NCU07465, Mitochondrial phosphate carrier protein 2 in Neurospora crassa

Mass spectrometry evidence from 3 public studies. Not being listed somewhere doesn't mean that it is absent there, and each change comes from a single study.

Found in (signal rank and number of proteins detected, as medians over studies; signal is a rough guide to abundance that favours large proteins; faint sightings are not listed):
• mycelium | rank 360 of 3600 (1 study)
• conidia | rank 400 of 3600 (1 study)
• cultured cells | rank 1000 of 3200 (2 studies, 560 to 1500)